## F-actin monooxygenase (MICAL3), Sus scrofa

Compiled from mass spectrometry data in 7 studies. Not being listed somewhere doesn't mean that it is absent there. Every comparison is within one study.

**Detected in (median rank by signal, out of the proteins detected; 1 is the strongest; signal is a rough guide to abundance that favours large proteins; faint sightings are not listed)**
  caudate nucleus — no. 2100 of 5100 (1 study)
  cerebral cortex — no. 2100 of 4600 (1 study)
  pancreas — no. 2900 of 6900 (1 study)
  endometrium — no. 3000 of 5100 (1 study)
  lung — no. 3400 of 6100 (1 study)
  granulosa cells — no. 3000 of 4300 (1 study)
  left ventricle — no. 3400 of 5000 (1 study)
  right ventricle — no. 3400 of 5000 (1 study)

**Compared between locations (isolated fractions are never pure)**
  jejunum vs proximal colon [gastrointestinal mucus of adult pig]: 1.3-fold lower (n=3)